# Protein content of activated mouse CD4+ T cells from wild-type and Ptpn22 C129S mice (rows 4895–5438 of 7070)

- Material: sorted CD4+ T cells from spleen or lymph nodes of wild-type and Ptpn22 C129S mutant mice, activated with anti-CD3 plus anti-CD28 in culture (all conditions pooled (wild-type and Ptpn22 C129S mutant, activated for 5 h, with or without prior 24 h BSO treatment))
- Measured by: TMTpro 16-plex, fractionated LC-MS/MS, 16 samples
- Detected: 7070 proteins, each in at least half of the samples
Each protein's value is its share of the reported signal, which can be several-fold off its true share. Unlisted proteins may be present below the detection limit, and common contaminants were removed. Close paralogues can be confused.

gene_name	protein_name	amount (ppm)
Arih2	E3 ubiquitin-protein ligase ARIH2	12
Cald1	Caldesmon 1	12
Ifitm3	Interferon-induced transmembrane protein 3	12
Aldh1a7	Aldehyde dehydrogenase, cytosolic 1	12
Amdhd2	N-acetylglucosamine-6-phosphate deacetylase	12
Parp10	Protein mono-ADP-ribosyltransferase PARP10	12
Tdrd7	Tudor domain-containing protein 7	12
Vps13d	Vacuolar protein sorting 13D	12
Rpia	Ribose-5-phosphate isomerase	12
Ifi30	Gamma-interferon-inducible lysosomal thiol reductase	12
Rfx7	DNA-binding protein RFX7	12
Pctp	Phosphatidylcholine transfer protein	12
Spty2d1	Protein SPT2 homolog	12
Rreb1	Ras-responsive element-binding protein 1	12
Coq8b	Atypical kinase COQ8B, mitochondrial	12
Fcho1	F-BAR domain only protein 1	12
Ap5m1	AP-5 complex subunit mu-1	12
Rab37	Ras-related protein Rab-37	12
Trmt61a	tRNA (adenine(58)-N(1))-methyltransferase catalytic subunit TRMT61A	12
Ntaq1	Protein N-terminal glutamine amidohydrolase	12
Abcb8	Mitochondrial potassium channel ATP-binding subunit	12
Isca1	Iron-sulfur cluster assembly 1 homolog, mitochondrial	12
Btla	B- and T-lymphocyte attenuator	12
Relch	RAB11-binding protein RELCH	12
Gtpbp2	GTP-binding protein 2	12
Foxo3	Forkhead box protein O3	12
Mitd1	MIT domain-containing protein 1	12
Hid1	Protein HID1	12
Man1a2	Mannosyl-oligosaccharide 1,2-alpha-mannosidase IB	12
Pex16	Peroxisomal membrane protein PEX16	12
Acot8	Acyl-coenzyme A thioesterase 8	12
Slc25a19	Mitochondrial thiamine pyrophosphate carrier	12
Cdk10	Cyclin-dependent kinase 10	12
Osbpl2	Oxysterol-binding protein-related protein 2	12
Ipo13	Importin-13	12
Rabepk	Rab9 effector protein with kelch motifs	12
Lpcat1	Lysophosphatidylcholine acyltransferase 1	12
Otud6b	Deubiquitinase OTUD6B	12
Bach1	Transcription regulator protein BACH1	12
Mrpl18	Large ribosomal subunit protein uL18m	12
Plekha5	Pleckstrin homology domain containing, family A member 5	12
Trafd1	TRAF-type zinc finger domain-containing protein 1	12
Emc3	ER membrane protein complex subunit 3	12
Rab4a	Ras-related protein Rab-4A	12
Plxnb2	Plexin-B2	12
Atpaf1	ATP synthase mitochondrial F1 complex assembly factor 1	12
Vps13b	Intermembrane lipid transfer protein VPS13B	12
Haus4	HAUS augmin-like complex subunit 4	12
Rpusd4	Pseudouridylate synthase RPUSD4, mitochondrial	12
Kiaa0753	Protein moonraker	12
Prim2	DNA primase large subunit	12
Tigar	Fructose-2,6-bisphosphatase TIGAR	12
Cbx4	E3 SUMO-protein ligase CBX4	12
Tox	Thymocyte selection-associated high mobility group box protein TOX	12
Mapk7	Mitogen-activated protein kinase 7	12
Gemin2	Gem-associated protein 2	12
Fig4	Polyphosphoinositide phosphatase	12
Serpinh1	Serpin H1	12
Crebrf	CREB3 regulatory factor	12
Ptprj	Receptor-type tyrosine-protein phosphatase eta	12
Cep44	Centrosomal protein of 44 kDa	12
Emc6	ER membrane protein complex subunit 6	12
Agpat4	1-acyl-sn-glycerol-3-phosphate acyltransferase delta	12
Taf11	Transcription initiation factor TFIID subunit 11	12
Znf672	Zinc finger protein 672	12
Lpp	Lipoma-preferred partner homolog	12
Uros	Uroporphyrinogen-III synthase	12
Izumo1r	Sperm-egg fusion protein Juno	12
Atox1	Copper transport protein ATOX1	12
Tmem30a	Cell cycle control protein 50A	12
Eif1ad15	Eukaryotic translation initiation factor 4C	12
Slbp	Histone RNA hairpin-binding protein	12
Mknk1	MAP kinase-interacting serine/threonine-protein kinase 1	12
Cep162	Centrosomal protein of 162 kDa	12
Fastkd5	FAST kinase domain-containing protein 5, mitochondrial	12
Sumf2	Inactive C-alpha-formylglycine-generating enzyme 2	12
Lamtor3	Ragulator complex protein LAMTOR3	12
Slc14a1	Urea transporter 1	12
Tatdn1	Deoxyribonuclease TATDN1	12
Drosha	Ribonuclease 3	12
Cic	Protein capicua homolog	12
Mrtfa	Myocardin-related transcription factor A	12
Irak3	Interleukin-1 receptor-associated kinase 3	12
Tlr9	Toll-like receptor 9	12
Oxr1	Oxidation resistance protein 1	12
Tmem106b	Transmembrane protein 106B	12
Pnpla8	Calcium-independent phospholipase A2-gamma	12
Trim41	E3 ubiquitin-protein ligase TRIM41	12
Tor1aip2	Torsin-1A-interacting protein 2	12
Mrpl44	Large ribosomal subunit protein mL44	12
Mtnd5	NADH-ubiquinone oxidoreductase chain 5	12
Pggt1b	Geranylgeranyl transferase type-1 subunit beta	11
Plcl1	Inactive phospholipase C-like protein 1	11
Tdrd3	Tudor domain-containing protein 3	11
Anapc2	Anaphase-promoting complex subunit 2	11
Vav3	Guanine nucleotide exchange factor VAV3	11
Med18	Mediator of RNA polymerase II transcription subunit 18	11
Get4	Golgi to ER traffic protein 4 homolog	11
Mtf2	Metal-response element-binding transcription factor 2	11
Znf524	Zinc finger protein 524	11
Zbtb7b	Zinc finger and BTB domain-containing protein 7B	11
Prf1	Perforin-1	11
Ddhd2	Triacylglycerol hydrolase DDHD2	11
Myh7	Myosin-7	11
Hbs1l	HBS1-like protein	11
Gzmb	Granzyme B(G,H)	11
Nme4	Nucleoside diphosphate kinase, mitochondrial	11
Secisbp2	Selenocysteine insertion sequence-binding protein 2	11
Borcs5	BLOC-1-related complex subunit 5	11
Grsf1	G-rich sequence factor 1	11
Afg1l	AFG1-like ATPase	11
Vipas39	Spermatogenesis-defective protein 39 homolog	11
Ctsw	Cathepsin W	11
Ptdss2	Phosphatidylserine synthase 2	11
Ctsg	Cathepsin G	11
Lgals3bp	Galectin-3-binding protein	11
Slamf6	SLAM family member 6	11
Efemp1	EGF-containing fibulin-like extracellular matrix protein 1	11
Adck1	AarF domain-containing protein kinase 1	11
Slc33a1	Acetyl-coenzyme A transporter 1	11
Mus81	Structure-specific endonuclease subunit MUS81	11
Nudt9	ADP-ribose pyrophosphatase, mitochondrial	11
Lman2l	VIP36-like protein	11
Kmo	Kynurenine 3-monooxygenase	11
Ube2f	NEDD8-conjugating enzyme UBE2F	11
Sec24a	Protein transport protein Sec24A	11
Znf142	Zinc finger protein 142	11
Trip13	Pachytene checkpoint protein 2 homolog	11
Pik3r5	Phosphoinositide 3-kinase regulatory subunit 5	11
Wdtc1	WD and tetratricopeptide repeats protein 1	11
Hk3	Hexokinase-3	11
Sdcbp	Syntenin-1	11
Nfya	Nuclear transcription factor Y subunit alpha	11
Ing4	Inhibitor of growth protein 4	11
Aebp2	Zinc finger protein AEBP2	11
Cenph	Centromere protein H	11
4930523C07Rik	RIKEN cDNA 4930523C07 gene	11
Fam3a	Protein FAM3A	11
Rab9a	Ras-related protein Rab-9A	11
Cxcr4	C-X-C chemokine receptor type 4	11
Bcl7c	B-cell CLL/lymphoma 7 protein family member C	11
Jakmip1	Janus kinase and microtubule-interacting protein 1	11
Srd5a3	Polyprenal reductase	11
Akap12	A-kinase anchor protein 12	11
H2ac12/H2ac15/Hist1h2af/…	Histone H2A type 1-H	11
Prkd3	Serine/threonine-protein kinase D3	11
C2cd2l	Phospholipid transfer protein C2CD2L	11
Supt3	SPT3, SAGA and STAGA complex component	11
Dtd2	D-aminoacyl-tRNA deacylase 2	11
Cnot8	CCR4-NOT transcription complex subunit 8	11
Caskin2	Caskin-2	11
Eapp	E2F-associated phosphoprotein	11
Nanp	N-acylneuraminate-9-phosphatase	11
Gse1	Genetic suppressor element 1	11
Stx18	Syntaxin-18	11
Smcr8	Guanine nucleotide exchange protein SMCR8	11
Smad9	Mothers against decapentaplegic homolog 9	11
Abhd15	Protein ABHD15	11
Tubb2a	Tubulin beta-2A chain	11
Eif2s3y	Eukaryotic translation initiation factor 2 subunit 3, Y-linked	11
Gtf2a1	Transcription initiation factor IIA subunit 1	11
Tcp11l2	T-complex protein 11-like protein 2	11
Prag1	Inactive tyrosine-protein kinase PRAG1	11
Sema4a	Semaphorin-4A	11
Klhl7	Kelch-like protein 7	11
Itpripl1	Inositol 1,4,5-trisphosphate receptor-interacting protein-like 1	11
Kif3a	Kinesin-like protein KIF3A	11
Mib1	E3 ubiquitin-protein ligase MIB1	11
Ptdss1	Phosphatidylserine synthase 1	11
Nmnat3	Nicotinamide/nicotinic acid mononucleotide adenylyltransferase 3	11
Fhit	Bis(5'-adenosyl)-triphosphatase	11
Snapin	SNARE-associated protein Snapin	11
Tbc1d22a	TBC1 domain family member 22A	11
H2-Ob	Histocompatibility 2, O region beta locus	11
Timm10	Mitochondrial import inner membrane translocase subunit Tim10	11
Arb2a	Cotranscriptional regulator ARB2A	11
Slc35b2	Adenosine 3'-phospho 5'-phosphosulfate transporter 1	11
Mtrf1l	Peptide chain release factor 1-like, mitochondrial	11
Mapkap1	Target of rapamycin complex 2 subunit MAPKAP1	11
Cnnm3	Metal transporter CNNM3	11
Ube2c	Ubiquitin-conjugating enzyme E2 C	11
Brf1	Transcription factor IIIB 90 kDa subunit	11
Ncf2	Neutrophil cytosol factor 2	11
Znhit6	Box C/D snoRNA protein 1	11
Cep85	Centrosomal protein of 85 kDa	11
Kidins220	Kinase D-interacting substrate of 220 kDa	11
Samsn1	SAM domain-containing protein SAMSN-1	11
Adissp	Adipose-secreted signaling protein	11
Maf1	Repressor of RNA polymerase III transcription MAF1 homolog	11
Elf4	ETS-related transcription factor Elf-4	11
Cyp2d22	Cytochrome P450	11
Retnlg	Resistin-like gamma	11
Gtf2h4	General transcription factor IIH subunit 4	11
Dusp3	Dual specificity protein phosphatase 3	11
Rprd1a	Regulation of nuclear pre-mRNA domain-containing protein 1A	11
Timm23	Mitochondrial import inner membrane translocase subunit Tim23	11
Dhrs11	Dehydrogenase/reductase SDR family member 11	11
Tle5	TLE family member 5	11
Nudt16l1	Tudor-interacting repair regulator protein	11
Stard5	StAR-related lipid transfer protein 5	11
Ppp2r5e	Serine/threonine-protein phosphatase 2A 56 kDa regulatory subunit epsilon isoform	11
Coa3	Cytochrome c oxidase assembly factor 3 homolog, mitochondrial	11
Eif2ak1	Eukaryotic translation initiation factor 2-alpha kinase 1	11
Dcp1b	mRNA-decapping enzyme 1B	11
Btk	Tyrosine-protein kinase BTK	11
Pcyox1l	Prenylcysteine oxidase 1-like	11
Rpap2	Putative RNA polymerase II subunit B1 CTD phosphatase Rpap2	11
Rimoc1	RAB7A-interacting MON1-CCZ1 complex subunit 1	11
Trim59	Tripartite motif-containing protein 59	10
Abcc1	Multidrug resistance-associated protein 1	10
Cln5	Bis(monoacylglycero)phosphate synthase CLN5	10
Cenpn	Centromere protein N	10
Nfkbib	NF-kappa-B inhibitor beta	10
Ldb1	LIM domain-binding protein 1	10
Akr1e2	1,5-anhydro-D-fructose reductase	10
Fahd2a	Oxaloacetate tautomerase Fahd2a, mitochondrial	10
Xiap	E3 ubiquitin-protein ligase XIAP	10
Rab3d	Ras-related protein Rab-3D	10
Lage3	EKC/KEOPS complex subunit Lage3	10
Rbx1	E3 ubiquitin-protein ligase RBX1	10
Arl1	ADP-ribosylation factor-like protein 1	10
Specc1l	Cytospin-A	10
Cep78	Centrosomal protein of 78 kDa	10
Slc25a15	Mitochondrial ornithine transporter 1	10
Tnrc6c	Trinucleotide repeat-containing gene 6C protein	10
Nudcd2	NudC domain-containing protein 2	10
Zc3h3	Zinc finger CCCH domain-containing protein 3	10
Icos	Inducible T-cell costimulator	10
Xylt2	Xylosyltransferase 2	10
Tnfrsf18	Tumor necrosis factor receptor superfamily member 18	10
Papolg	Poly(A) polymerase gamma	10
Stx2	Syntaxin-2	10
Rab3ip	Rab-3A-interacting protein	10
Mul1	Mitochondrial ubiquitin ligase activator of NFKB 1	10
Hemk2	Methyltransferase HEMK2	10
Ifi207	Interferon activated gene 207	10
Rab2b	Ras-related protein Rab-2B	10
Braf	Serine/threonine-protein kinase B-raf	10
Prkce	Protein kinase C epsilon type	10
Ramac	RNA guanine-N7 methyltransferase activating subunit	10
Kmt5b	Histone-lysine N-methyltransferase KMT5B	10
Ly6d	Lymphocyte antigen 6D	10
Ciao3	Cytosolic iron-sulfur assembly component 3	10
Dctn5	Dynactin subunit 5	10
Slc25a32	Solute carrier family 25 member 32	10
Psen1	Presenilin-1	10
Lpin1	Phosphatidate phosphatase LPIN1	10
Dennd4b	DENN domain-containing protein 4B	10
Evi2b	Protein EVI2B	10
Pms1	PMS1 homolog 1, mismatch repair system component	10
Cdc37l1	Hsp90 co-chaperone Cdc37-like 1	10
Cfap36	Cilia- and flagella-associated protein 36	10
Traf6	TNF receptor-associated factor 6	10
Zbtb20	Zinc finger and BTB domain-containing protein 20	10
Naa40	N-alpha-acetyltransferase 40	10
Retreg1	Reticulophagy regulator 1	10
Ptpre	Receptor-type tyrosine-protein phosphatase epsilon	10
Snx4	Sorting nexin-4	10
Pex6	Peroxisomal ATPase PEX6	10
Mast4	Microtubule-associated serine/threonine-protein kinase 4	10
Dhx57	Putative ATP-dependent RNA helicase DHX57	10
Tada2b	Transcriptional adapter	10
Clptm1l	Lipid scramblase CLPTM1L	10
Als2	Alsin	10
Riok3	Serine/threonine-protein kinase RIO3	10
Slc25a35	Solute carrier family 25 member 35	9.9
Acot6/Acot4	Acyl-coenzyme A thioesterase 6	9.9
Ehbp1l1	EH domain-binding protein 1-like protein 1	9.9
Slirp	SRA stem-loop-interacting RNA-binding protein, mitochondrial	9.9
Ctbs	Di-N-acetylchitobiase	9.9
Cep41	Centrosomal protein of 41 kDa	9.9
Arfgap3	ADP-ribosylation factor GTPase-activating protein 3	9.9
Tsr2	Pre-rRNA-processing protein TSR2 homolog	9.9
Ext2	Exostosin-2	9.9
Atg2a	Autophagy-related protein 2 homolog A	9.9
Bnip3l	BCL2/adenovirus E1B 19 kDa protein-interacting protein 3-like	9.9
Bltp1	Bridge-like lipid transfer protein family member 1	9.8
Zc3h8	Zinc finger CCCH domain-containing protein 8	9.8
Max	Protein max	9.8
Tatdn2	TatD DNase domain containing 2	9.8
Pbx2	Pre-B-cell leukemia transcription factor 2	9.8
Slc37a2	Glucose-6-phosphate exchanger SLC37A2	9.8
Rasal1	RasGAP-activating-like protein 1	9.8
Cfap298	Cilia- and flagella-associated protein 298	9.8
Agpat2	1-acyl-sn-glycerol-3-phosphate acyltransferase beta	9.8
Bst2	Bone marrow stromal antigen 2	9.8
Prkar2b	cAMP-dependent protein kinase type II-beta regulatory subunit	9.8
Dgke	Diacylglycerol kinase epsilon	9.8
P01843	Ig lambda-1 chain C region	9.7
Tti2	TELO2-interacting protein 2	9.7
Mrpl21	Large ribosomal subunit protein bL21m	9.7
Cnpy3	Protein canopy homolog 3	9.7
Ercc6	DNA excision repair protein ERCC-6	9.7
Zcchc4	rRNA N(6)-adenosine-methyltransferase ZCCHC4	9.7
Uvssa	UV-stimulated scaffold protein A	9.7
Sirt6	NAD-dependent protein deacylase sirtuin-6	9.7
Abca7	ATP-binding cassette sub-family A member 7	9.7
C1galt1	Glycoprotein-N-acetylgalactosamine 3-beta-galactosyltransferase 1	9.7
Coq5	2-methoxy-6-polyprenyl-1,4-benzoquinol methylase, mitochondrial	9.7
Traf7	E3 ubiquitin-protein ligase TRAF7	9.7
Syvn1	E3 ubiquitin-protein ligase synoviolin	9.7
Dmac2	Distal membrane-arm assembly complex protein 2	9.7
Tbp/Tbpl2	TATA-box-binding protein	9.7
Ugcg	Ceramide glucosyltransferase	9.7
Stard7	StAR-related lipid transfer protein 7, mitochondrial	9.7
Art2b	T-cell ecto-ADP-ribosyltransferase 2	9.6
Slc11a2	Natural resistance-associated macrophage protein 2	9.6
Carhsp1	Calcium-regulated heat stable protein 1	9.6
Nudcd3	NudC domain-containing protein 3	9.6
Hace1	E3 ubiquitin-protein ligase HACE1	9.6
Gga3	ADP-ribosylation factor-binding protein GGA3	9.6
S100pbp	S100P-binding protein	9.6
Srfbp1	Serum response factor-binding protein 1	9.6
Ctsl	Procathepsin L	9.6
Eif5a2	Eukaryotic translation initiation factor 5A-2	9.6
Atp1b2	Sodium/potassium-transporting ATPase subunit beta-2	9.6
Oxnad1	Oxidoreductase NAD-binding domain-containing protein 1	9.6
Clk4	Dual specificity protein kinase CLK4	9.6
Nadk	NAD kinase	9.6
Camsap1	Calmodulin-regulated spectrin-associated protein 1	9.6
Ess2	Splicing factor ESS-2 homolog	9.5
Chn2	Beta-chimaerin	9.5
Kif16b	Kinesin-like protein KIF16B	9.5
Sugp2	SURP and G-patch domain-containing protein 2	9.5
Fam118a	Protein FAM118A	9.5
Zswim8	Zinc finger SWIM domain-containing protein 8	9.5
Arl6ip4	ADP-ribosylation factor-like protein 6-interacting protein 4	9.5
Tmbim6	Bax inhibitor 1	9.5
Haus8	HAUS augmin-like complex subunit 8	9.4
Fam168a	Protein FAM168A	9.4
Tdp2	Tyrosyl-DNA phosphodiesterase 2	9.4
Dnm3	Dynamin-3	9.4
Ccdc71l	Coiled-coil domain containing 71 like	9.4
Pip5k1a	Phosphatidylinositol 4-phosphate 5-kinase type-1 alpha	9.4
Cnnm4	Metal transporter CNNM4	9.4
Slamf7	SLAM family member 7	9.4
Cdc123	Translation initiation factor eIF2 assembly protein	9.4
Zer1	Protein zer-1 homolog	9.4
Med13l	Mediator of RNA polymerase II transcription subunit 13-like	9.3
Akap10	A-kinase anchor protein 10, mitochondrial	9.3
Pofut2	GDP-fucose protein O-fucosyltransferase 2	9.3
Rdh13	Retinol dehydrogenase 13	9.3
Rchy1	RING finger and CHY zinc finger domain-containing protein 1	9.3
Mzt2	Mitotic-spindle organizing protein 2	9.3
Rflnb	Refilin-B	9.3
Tmem126a	Transmembrane protein 126A	9.3
Spata2l	Spermatogenesis-associated protein 2-like protein	9.3
Phf21a	PHD finger protein 21A	9.3
Bpnt2	Golgi-resident adenosine 3',5'-bisphosphate 3'-phosphatase	9.3
Ssh1	Protein phosphatase Slingshot homolog 1	9.3
Borcs6	BLOC-1-related complex subunit 6	9.3
U2af1l4	Splicing factor U2AF 26 kDa subunit	9.3
Mroh1	Maestro heat-like repeat-containing protein family member 1	9.2
Kyat3	Kynurenine--oxoglutarate transaminase 3	9.2
Calcrl	Calcitonin gene-related peptide type 1 receptor	9.2
Tnfaip2	Tumor necrosis factor alpha-induced protein 2	9.2
Commd1	COMM domain-containing protein 1	9.2
Pptc7	Protein phosphatase PTC7 homolog	9.2
F11	Coagulation factor XI	9.2
Crk	Adapter molecule crk	9.2
Cct6b	T-complex protein 1 subunit zeta-2	9.2
Rhoh	Rho-related GTP-binding protein RhoH	9.1
Taf1c	TATA box-binding protein-associated factor RNA polymerase I subunit C	9.1
Ptpmt1	Phosphatidylglycerophosphatase and protein-tyrosine phosphatase 1	9.1
Polr3f	DNA-directed RNA polymerase III subunit RPC6	9.1
Mrps2	Small ribosomal subunit protein uS2m	9.1
Ncaph	Condensin complex subunit 2	9.1
Rmnd5a	E3 ubiquitin-protein ligase RMND5A	9.1
Eri1	3'-5' exoribonuclease 1	9.1
Tubgcp6	Gamma-tubulin complex component 6	9.1
Sp4	Transcription factor Sp4	9.1
Aoc3	Amine oxidase [copper-containing] 3	9.1
Lin37	Protein lin-37 homolog	9
Slc7a6os	Probable RNA polymerase II nuclear localization protein SLC7A6OS	9
Rpp25l	Ribonuclease P protein subunit p25-like protein	9
Jchain	Immunoglobulin J chain	9
Ralb	Ras-related protein Ral-B	9
Foxred1	FAD-dependent oxidoreductase domain-containing protein 1	9
Bcr	Breakpoint cluster region protein	9
Q3U6N9	UPF0488 protein C8orf33 homolog	9
Fhl1	Four and a half LIM domains protein 1	9
Yipf4	Protein YIPF4	9
Cep95	Centrosomal protein of 95 kDa	9
Patz1	POZ (BTB) and AT hook-containing zinc finger 1	9
Hycc1	Hyccin	9
Trmt10a	tRNA methyltransferase 10 homolog A	9
Fam91a1	Protein FAM91A1	8.9
Mrm3	rRNA methyltransferase 3, mitochondrial	8.9
Tmco4	Transmembrane and coiled-coil domain-containing protein 4	8.9
Timmdc1	Complex I assembly factor TIMMDC1, mitochondrial	8.9
Nufip1	FMR1-interacting protein NUFIP1	8.9
Stk25	Serine/threonine-protein kinase 25	8.9
Tuba8	Tubulin alpha-8 chain	8.9
Riok2	Serine/threonine-protein kinase RIO2	8.9
Lmbrd2	G-protein coupled receptor-associated protein LMBRD2	8.9
Mfsd6	Major facilitator superfamily domain-containing protein 6	8.9
Ss18	Protein SSXT	8.9
Fyco1	FYVE and coiled-coil domain-containing protein 1	8.8
Mtco1	Cytochrome c oxidase subunit 1	8.8
Pikfyve	1-phosphatidylinositol 3-phosphate 5-kinase	8.8
Stx16	Syntaxin-16	8.8
Erf	ETS domain-containing transcription factor ERF	8.8
Zyg11b	Protein zyg-11 homolog B	8.8
Nrm	Nurim	8.8
Rhbdf2	Inactive rhomboid protein 2	8.8
Dph6	Diphthine--ammonia ligase	8.8
Ice1	Little elongation complex subunit 1	8.8
Dnajc5	DnaJ homolog subfamily C member 5	8.8
Ube2g2	Ubiquitin-conjugating enzyme E2 G2	8.8
Uqcc3	Ubiquinol-cytochrome-c reductase complex assembly factor 3	8.8
Arap2	Arf-GAP with Rho-GAP domain, ANK repeat and PH domain-containing protein 2	8.8
Ovca2	Esterase OVCA2	8.7
Cacul1	CDK2-associated and cullin domain-containing protein 1	8.7
Zfp777	Zinc finger protein 777	8.7
Bmi1	Polycomb complex protein BMI-1	8.7
Xxylt1	Xyloside xylosyltransferase 1	8.7
Tk2	Thymidine kinase 2, mitochondrial	8.7
Gimap3	GTPase IMAP family member 3	8.7
Sec61g	Protein transport protein Sec61 subunit gamma	8.7
Ahnak2		8.7
Nsmaf	Protein FAN	8.7
Aldh3b1/Aldh3b2	Aldehyde dehydrogenase family 3 member B1	8.7
Rbm48	RNA-binding protein 48	8.7
Lima1	LIM domain and actin-binding protein 1	8.7
Rpusd3	Mitochondrial mRNA pseudouridine synthase Rpusd3	8.7
Nkap/Nkapl	NF-kappa-B-activating protein	8.7
Muc13	Mucin-13	8.7
Tnnt3	Troponin T, fast skeletal muscle	8.6
Mtrfr	Mitochondrial translation release factor in rescue	8.6
Bcas3	BCAS3 microtubule associated cell migration factor	8.6
Peak1	Inactive tyrosine-protein kinase PEAK1	8.6
Ralgps2	Ras-specific guanine nucleotide-releasing factor RalGPS2	8.6
Tmtc3	Protein O-mannosyl-transferase TMTC3	8.6
Zfp26	Zinc finger protein 26	8.6
Stam	Signal transducing adapter molecule 1	8.6
Pdcd1	Programmed cell death protein 1	8.6
Cnst	Consortin	8.6
Rapgef2	Rap guanine nucleotide exchange factor 2	8.6
Tomm6	Mitochondrial import receptor subunit TOM6 homolog	8.6
Zmiz2	Zinc finger MIZ domain-containing protein 2	8.6
Mif4gd	MIF4G domain-containing protein	8.6
Hus1	Checkpoint protein HUS1	8.5
Pla2g4a	Cytosolic phospholipase A2	8.5
Tnip2	TNFAIP3-interacting protein 2	8.5
Bend3	BEN domain-containing protein 3	8.5
Thap11	THAP domain-containing protein 11	8.5
Pnpla7	Patatin-like phospholipase domain-containing protein 7	8.5
Gpr18	N-arachidonyl glycine receptor	8.5
Jarid2	Protein Jumonji	8.5
Fbxo22	F-box only protein 22	8.5
Timm9	Mitochondrial import inner membrane translocase subunit Tim9	8.5
Man2b2	Epididymis-specific alpha-mannosidase	8.5
Mrps21	Small ribosomal subunit protein bS21m	8.5
Znf639	Zinc finger protein 639	8.5
Polk	DNA polymerase kappa	8.5
Gdap2	Ganglioside-induced differentiation-associated protein 2	8.5
Irf6	Interferon regulatory factor 6	8.5
Bckdk	Branched-chain alpha-ketoacid dehydrogenase kinase	8.5
Snrnp27	U4/U6.U5 small nuclear ribonucleoprotein 27 kDa protein	8.4
Znf319	Zinc finger protein 319	8.4
Ccnt2	Cyclin-T2	8.4
Lamb2	Laminin subunit beta-2	8.4
Tespa1	Protein TESPA1	8.4
Timm29	Mitochondrial import inner membrane translocase subunit Tim29	8.4
Itm2c	Integral membrane protein 2C	8.4
Wdr45b	WD repeat domain phosphoinositide-interacting protein 3	8.4
Appl2	DCC-interacting protein 13-beta	8.4
Mrpl28	Large ribosomal subunit protein bL28m	8.4
Nmt2	Glycylpeptide N-tetradecanoyltransferase 2	8.4
Sh3bp2	SH3 domain-binding protein 2	8.4
Cenpe	Centromere-associated protein E	8.3
Anpep	Aminopeptidase N	8.3
Exoc6b	Exocyst complex component 6B	8.3
Siah1a	E3 ubiquitin-protein ligase SIAH1A	8.3
Srf	Serum response factor	8.3
Ggh	Gamma-glutamyl hydrolase	8.3
Vti1a	Vesicle transport through interaction with t-SNAREs homolog 1A	8.3
Kif11	Kinesin-like protein KIF11	8.3
Mrpl51	Large ribosomal subunit protein mL51	8.3
Mrpl27	Large ribosomal subunit protein bL27m	8.3
B3galt4	Beta-1,3-galactosyltransferase 4	8.3
Serpina3k	Serine protease inhibitor A3K	8.3
Dop1a	Protein DOP1A	8.3
Atg2b	Autophagy-related protein 2 homolog B	8.2
Dicer1	Endoribonuclease Dicer	8.2
Txndc9	Thioredoxin domain-containing protein 9	8.2
Mreg	Melanoregulin	8.2
Kdm5c	Lysine-specific demethylase 5C	8.2
Zfp84	Zinc finger protein 84	8.2
Selenos	Selenoprotein S	8.2
Tasp1	Threonine aspartase 1	8.2
Bmp2k	BMP-2-inducible protein kinase	8.2
Churc1	Protein Churchill	8.2
Cebpb	CCAAT/enhancer-binding protein beta	8.2
Dph2	2-(3-amino-3-carboxypropyl)histidine synthase subunit 2	8.2
Bet1	BET1 homolog	8.2
Mtmr2	Phosphatidylinositol-3,5-bisphosphate 3-phosphatase MTMR2	8.2
Fahd1	Oxaloacetate tautomerase FAHD1, mitochondrial	8.2
Adat2	tRNA-specific adenosine deaminase 2	8.2
Kptn	KICSTOR complex protein kaptin	8.2
Rab30	Ras-related protein Rab-30	8.2
Ino80d	INO80 complex subunit D	8.1
Pusl1	tRNA pseudouridine synthase-like 1	8.1
Lonp2	Lon protease homolog 2, peroxisomal	8.1
Scrn3	Secernin-3	8.1
Bpgm	Bisphosphoglycerate mutase	8.1
Tmem135	Transmembrane protein 135	8.1
Zfp617	Zfp617 protein	8.1
Mrpl23	Large ribosomal subunit protein uL23m	8.1
Prim1	DNA primase small subunit	8.1
Hs1bp3	HCLS1-binding protein 3	8.1
Gpsm1	G-protein-signaling modulator 1	8.1
Msantd4	Myb/SANT-like DNA-binding domain-containing protein 4	8.1
Pdia2	Protein disulfide-isomerase A2	8.1
Mon1b	Vacuolar fusion protein MON1 homolog B	8.1
Kdm7a	Lysine-specific demethylase 7A	8.1
Rida	2-iminobutanoate/2-iminopropanoate deaminase	8.1
Golim4	Golgi integral membrane protein 4	8.1
Cenpk	Centromere protein K	8.1
Slc41a3	Solute carrier family 41 member 3	8
Bltp2	Bridge-like lipid transfer protein family member 2	8
Lyst	Lysosomal-trafficking regulator	8
Ube3b	Ubiquitin-protein ligase E3B	8
Shkbp1	SH3KBP1-binding protein 1	8
Q9CRC3	UPF0235 protein C15orf40 homolog	8
Atp13a3	Polyamine-transporting ATPase 13A3	8
Decr2	Peroxisomal 2,4-dienoyl-CoA reductase [(3E)-enoyl-CoA-producing]	8
Acp5	Tartrate-resistant acid phosphatase type 5	8
Chd6	Chromodomain-helicase-DNA-binding protein 6	8
Upp1	Uridine phosphorylase 1	8
Nlrc3	Protein NLRC3	8
Bclaf3	BCLAF1 and THRAP3 family member 3	7.9
Fos	Protein c-Fos	7.9
Ulk3	Serine/threonine-protein kinase ULK3	7.9
Tspan14	Tetraspanin-14	7.9
Cma1	Chymase	7.9
Clip2	CAP-Gly domain-containing linker protein 2	7.9
Stard10	START domain-containing protein 10	7.9
Cenpu	Centromere protein U	7.9
Coa6	Cytochrome c oxidase assembly factor 6 homolog	7.9
Scyl3	Protein-associating with the carboxyl-terminal domain of ezrin	7.9
Cand2	Cullin-associated NEDD8-dissociated protein 2	7.9
Ino80b	INO80 complex subunit B	7.9
Mmgt1	ER membrane protein complex subunit 5	7.9